# ABC-type xenobiotic transporter (SCO4963), Streptomyces coelicolor

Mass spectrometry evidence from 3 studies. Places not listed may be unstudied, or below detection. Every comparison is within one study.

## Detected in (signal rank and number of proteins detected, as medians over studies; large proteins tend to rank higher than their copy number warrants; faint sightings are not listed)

- cultured cells: no. 730 of 1800 (2 studies, 630 to 820)

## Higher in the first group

- Streptomyces coelicolor colonies grown on SFM agar | strain 2H1I vs wild type | 4.8-fold (n=3)
- Streptomyces coelicolor colonies grown on SFM agar | strain 8H1B vs wild type | 2.4-fold (n=3)
- Streptomyces coelicolor colonies grown on SFM agar | strain 9H1A vs wild type | 5.8-fold (n=3)
- Streptomyces coelicolor colonies grown on SFM agar | strain 9H1B vs wild type | 2.1-fold (n=3)